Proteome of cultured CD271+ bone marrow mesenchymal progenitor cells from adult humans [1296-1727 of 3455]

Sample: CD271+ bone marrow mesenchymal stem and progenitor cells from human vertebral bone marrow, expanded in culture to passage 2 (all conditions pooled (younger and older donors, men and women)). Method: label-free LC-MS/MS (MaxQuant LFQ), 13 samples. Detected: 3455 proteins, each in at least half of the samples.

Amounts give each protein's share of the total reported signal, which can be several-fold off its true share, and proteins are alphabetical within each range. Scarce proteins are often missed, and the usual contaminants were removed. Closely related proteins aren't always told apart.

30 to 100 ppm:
AAAS [Q9NRG9]; ABR [Q12979]; ACAA1 [P09110]; ACBD3 [Q9H3P7]; ACIN1 [Q9UKV3]; ACO2 [Q99798]; ACOT1 [Q86TX2]; ACOT9 [Q9Y305]; ACSL3 [O95573]; ACTL6A [O96019]; ADAR [P55265]; ADRM1 [Q16186]; ADSL [P30566]; AGPS [O00116]; AHNAK2 [Q8IVF2]; AIP [O00170]; AKR1C3 [P42330]; ALDH1B1 [P30837].
AP1M1 [Q9BXS5]; AP3M1 [Q9Y2T2]; AP3S1 [Q92572]; APOBEC3C [Q9NRW3]; ARF5 [P84085]; ARFGAP1 [Q8N6T3]; ARFGAP3 [Q9NP61]; ARFGEF2 [Q9Y6D5]; ARL6IP5 [O75915]; ARMC9 [Q7Z3E5]; ARMT1 [Q9H993]; ARPC5L [Q9BPX5]; ASAH1 [Q13510]; ASMTL [O95671]; ATAD3A [Q9NVI7]; ATP5ME [P56385]; ATP5MG [O75964]; ATP6V1F [Q16864].
ATP6V1H [Q9UI12]; ATXN2L [Q8WWM7]; BAG3 [O95817]; BAG6 [P46379]; BCAP31 [P51572]; BID [P55957]; BLVRA [P53004]; BPNT1 [O95861]; BPNT2 [Q9NX62]; CBFB [Q13951]; CBS [P35520]; CBX5 [P45973]; CCAR2 [Q8N163]; CCDC124 [Q96CT7]; CCDC6 [Q16204]; CCN2 [P29279]; CD276 [Q5ZPR3]; CD47 [Q08722].
CD9 [P21926]; CHCHD2/CHCHD2P9 [Q9Y6H1]; CHMP4B [Q9H444]; CHMP5 [Q9NZZ3]; CHORDC1 [Q9UHD1]; CIAPIN1 [Q6FI81]; CKB [P12277]; CLEC16A [Q2KHT3]; COASY [Q13057]; COL4A1 [P02462]; COMMD9 [Q9P000]; COPS5 [Q92905]; COPS7A [Q9UBW8]; COPS7B [Q9H9Q2]; COPS8 [Q99627]; CPPED1 [Q9BRF8]; CPSF6 [Q16630]; CRYZ [Q08257].
CSNK2A1/CSNK2A3 [P68400]; CSTF2 [P33240]; CTHRC1 [Q96CG8]; CTNNA2 [P26232]; CTSL [P07711]; CUL4B [Q13620]; CUL5 [Q93034]; CYB5A [P00167]; CYFIP1 [Q7L576]; DAB2 [P98082]; DAD1 [P61803]; DCTN4 [Q9UJW0]; DDX19A [Q9NUU7]; DDX21 [Q9NR30]; DDX39A [O00148]; DLAT [P10515]; DLST [P36957]; DNAJB1 [P25685].
DNAJB4 [Q9UDY4]; DNAJC13 [O75165]; DNASE2 [O00115]; DNM2 [P50570]; DRG1 [Q9Y295]; DUSP3 [P51452]; DYNC1LI1 [Q9Y6G9]; DYNLT1 [P63172]; DYNLT3 [P51808]; ECH1 [Q13011]; ECI1 [P42126]; EDC3 [Q96F86]; EDC4 [Q6P2E9]; EDF1 [O60869]; EDIL3 [O43854]; EEF1E1 [O43324]; EIF1B [O60739]; EIF2A [Q9BY44].
EIF2AK2 [P19525]; EIF2B3 [Q9NR50]; EIF4G2 [P78344]; EIF4G3 [O43432]; EMD [P50402]; EML4 [Q9HC35]; ENOPH1 [Q9UHY7]; ENPP1 [P22413]; EPN1 [Q9Y6I3]; EPS8 [Q12929]; ERGIC1 [Q969X5]; ESYT2 [A0FGR8]; ETHE1 [O95571]; EXOC2 [Q96KP1]; FABP3 [P05413]; FAF2 [Q96CS3]; FAM120A [Q9NZB2]; FAP [Q12884].
FARP1 [Q9Y4F1]; FBLIM1 [Q8WUP2]; FEN1 [P39748]; FHL3 [Q13643]; FKBP11 [Q9NYL4]; FKBP7 [Q9Y680]; FOCAD [Q5VW36]; GALK1 [P51570]; GAR1 [Q9NY12]; GATD3 [P0DPI2]; GCC2 [Q8IWJ2]; GEMIN5 [Q8TEQ6]; GGH [Q92820]; GIGYF2 [Q6Y7W6]; GLMP [Q8WWB7]; GMPPA [Q96IJ6]; GMPPB [Q9Y5P6]; GNAI3 [P08754].
GNAS [Q5JWF2]; GOLPH3 [Q9H4A6]; GOPC [Q9HD26]; GOT2 [P00505]; GPD2 [P43304]; GPX4 [P36969]; GPX7 [Q96SL4]; GRB2 [P62993]; GSTM2 [P28161]; GTPBP4 [Q9BZE4]; GUK1 [Q16774]; HBS1L [Q9Y450]; HDGFL2 [Q7Z4V5]; HERC4 [Q5GLZ8]; HIBADH [P31937]; HK2 [P52789]; HM13 [Q8TCT9]; HMOX1 [P09601].
HOOK3 [Q86VS8]; HP1BP3 [Q5SSJ5]; IDE [P14735]; IKBIP [Q70UQ0]; IL6ST [P40189]; ILVBL [A1L0T0]; IPO4 [Q8TEX9]; ISG15 [P05161]; ISOC2 [Q96AB3]; ITGB5 [P18084]; ITPA [Q9BY32]; IVD [P26440]; JPT2 [Q9H910]; KIAA2013 [Q8IYS2]; KPNA2 [P52292]; LAMTOR1 [Q6IAA8]; LAMTOR2 [Q9Y2Q5]; LANCL1 [O43813].
LEMD2 [Q8NC56]; LOX [P28300]; LRPAP1 [P30533]; LRRFIP1 [Q32MZ4]; LSM12 [Q3MHD2]; LSM3 [P62310]; LSM8 [O95777]; LSS [P48449]; LUC7L2/FMC1 [Q9Y383]; LUC7L3 [O95232]; LXN [Q9BS40]; LYPLA1 [O75608]; LYPLA2 [O95372]; M6PR [P20645]; MACF1 [Q9UPN3]; MAGED2 [Q9UNF1]; MAGOHB [Q96A72]; MAN1B1 [Q9UKM7].
MAP1S [Q66K74]; MAP2K1 [Q02750]; MAPRE2 [Q15555]; MAT2B [Q9NZL9]; MCM3 [P25205]; MCM4 [P33991]; MCM7 [P33993]; MCRIP1 [C9JLW8]; MEAK7 [Q6P9B6]; METAP1 [P53582]; MFGE8 [Q08431]; MIA3 [Q5JRA6]; MICAL1 [Q8TDZ2]; MLEC [Q14165]; MMP2 [P08253]; MMS19 [Q96T76]; MOB1B [Q7L9L4]; MOGS [Q13724].
MPRIP [Q6WCQ1]; MPST [P25325]; MRE11 [P49959]; MRI1 [Q9BV20]; MTCH2 [Q9Y6C9]; MTHFD2 [P13995]; MTREX [P42285]; MVD [P53602]; MXRA7 [P84157]; MYG1 [Q9HB07]; NAA10 [P41227]; NAA15 [Q9BXJ9]; NAA50 [Q9GZZ1]; NAE1 [Q13564]; NAXE [Q8NCW5]; NDUFA10 [O95299]; NDUFA5 [Q16718]; NDUFAB1 [O14561].
NDUFS1 [P28331]; NOMO2/NOMO3 [Q5JPE7]; NOP58 [Q9Y2X3]; NPC1 [O15118]; NPTN [Q9Y639]; NRAS [P01111]; NRDC [O43847]; NSUN2 [Q08J23]; NT5C2 [P49902]; NT5DC2 [Q9H857]; NUBP1 [P53384]; NUCKS1 [Q9H1E3]; NUDCD1 [Q96RS6]; NUMA1 [Q14980]; NUP62 [P37198]; NUP88 [Q99567]; NUP98 [P52948]; OGA [O60502].
OPA1 [O60313]; OSTF1 [Q92882]; OVCA2 [Q8WZ82]; P3H4 [Q92791]; PABPN1/BCL2L2 [Q86U42]; PACSIN2 [Q9UNF0]; PAIP1 [Q9H074]; PAWR [Q96IZ0]; PBDC1 [Q9BVG4]; PCM1 [Q15154]; PCOLCE [Q15113]; PCYOX1 [Q9UHG3]; PCYT1A [P49585]; PDCD10 [Q9BUL8]; PDS5A [Q29RF7]; PDXDC1 [Q6P996]; PEF1 [Q9UBV8]; PIN1 [Q13526].
PLAA [Q9Y263]; PLD3 [Q8IV08]; PLXNB2 [O15031]; PML [P29590]; POGLUT3 [Q7Z4H8]; POLR2C [P19387]; POLR2I [P36954]; PON2 [Q15165]; POR [P16435]; POSTN [Q15063]; PPA2 [Q9H2U2]; PPFIBP1 [Q86W92]; PPP1R18 [Q6NYC8]; PPP2R5D [Q14738]; PPP3R1 [P63098]; PPP5C [P53041]; PPP6C [O00743]; PPT1 [P50897].
PRAF2 [O60831]; PRKAA1 [Q13131]; PRKACA [P17612]; PRKCA [P17252]; PRKCB [P05771]; PRPSAP1 [Q14558]; PSMD10 [O75832]; PSPC1 [Q8WXF1]; PSPH [P78330]; PUM3 [Q15397]; PURA [Q00577]; PURB [Q96QR8]; PUS7 [Q96PZ0]; PXN [P49023]; QDPR [P09417]; RAB10 [P61026]; RAB21 [Q9UL25]; RAB35 [Q15286].
RAD23A [P54725]; RAI14 [Q9P0K7]; RASA1 [P20936]; RAVER1 [Q8IY67]; RBCK1 [Q9BYM8]; RBM25 [P49756]; RBM8A [Q9Y5S9]; RHEB [Q15382]; RIC8A [Q9NPQ8]; RNPS1 [Q15287]; ROCK2 [O75116]; RPA3 [P35244]; RPE [Q96AT9]; RPL36AL [Q969Q0]; RPS27 [P42677]; RRAGA/RRAGB [Q7L523]; RRAGC/RRAGD [Q9HB90]; RRS1 [Q15050].
RTCA [O00442]; RTN3 [O95197]; S100A4 [P26447]; SAFB [Q15424]; SAMM50 [Q9Y512]; SARNP [P82979]; SARS2 [Q9NP81]; SBDS [Q9Y3A5]; SCAMP1 [O15126]; SDHB [P21912]; SEC23IP [Q9Y6Y8]; SEC24C [P53992]; SEC61A1 [P61619]; SEH1L [Q96EE3]; SERPINE1 [P05121]; SF3A3 [Q12874]; SF3B6 [Q9Y3B4]; SH3KBP1 [Q96B97].
SHC1 [P29353]; SLC38A2 [Q96QD8]; SLC7A5 [Q01650]; SLIRP [Q9GZT3]; SMAD3 [P84022]; SNAPIN [O95295]; SNRPA1 [P09661]; SNX8 [Q9Y5X2]; SNX9 [Q9Y5X1]; SOD2 [P04179]; SON [P18583]; SORBS2 [O94875]; SORD [Q00796]; SPAG9 [O60271]; SPATS2L [Q9NUQ6]; SPCS2 [Q15005]; SPCS3 [P61009]; SPTLC1 [O15269].
SRPRB [Q9Y5M8]; SRRM2 [Q9UQ35]; SRSF9 [Q13242]; STAM [Q92783]; STAM2 [O75886]; STAU1 [O95793]; STX7 [O15400]; SUCLG2 [Q96I99]; SUMF2 [Q8NBJ7]; SUMO1/SUMO1P1 [P63165]; SUPT16H [Q9Y5B9]; SUPT5H [O00267]; SYAP1 [Q96A49]; SYPL1 [Q16563]; TCEA1 [P23193]; TGFBI [Q15582]; THRAP3 [Q9Y2W1]; THUMPD1 [Q9NXG2].
TIGAR [Q9NQ88]; TIMP1 [P01033]; TIMP3 [P35625]; TLE3/TLE1 [Q04726]; TM9SF4 [Q92544]; TMED5 [Q9Y3A6]; TMEM165 [Q9HC07]; TMEM33 [P57088]; TMPO [P42166]; TMX1 [Q9H3N1]; TMX3 [Q96JJ7]; TNKS1BP1 [Q9C0C2]; TOLLIP [Q9H0E2]; TOM1L2 [Q6ZVM7]; TOMM22 [Q9NS69]; TOMM40 [O96008]; TOMM70 [O94826]; TOP2A [P11388].
TPBG [Q13641]; TPP2 [P29144]; TPR [P12270]; TRAP1 [Q12931]; TRIM25 [Q14258]; TRMT112 [Q9UI30]; TSFM [P43897]; TTC1 [Q99614]; TTLL12 [Q14166]; TTN [Q8WZ42]; TXLNA [P40222]; UBA3 [Q8TBC4]; UBA6 [A0AVT1]; UBLCP1 [Q8WVY7]; UCHL3 [P15374]; UFD1 [Q92890]; UFL1 [O94874]; UMPS [P11172].
UPF1 [Q92900]; UQCRB [P14927]; UQCRC1 [P31930]; UQCRFS1/UQCRFS1P1 [P47985]; UQCRH [P07919]; USP15 [Q9Y4E8]; USP9X [Q93008]; UTP4 [Q969X6]; VCAM1 [P19320]; VPS35L [Q7Z3J2]; VPS4A [Q9UN37]; VPS4B [O75351]; WASF2 [Q9Y6W5]; WASHC2A [Q641Q2]; WDFY1 [Q8IWB7]; XRN2 [Q9H0D6]; YIF1A [O95070]; YIPF3 [Q9GZM5].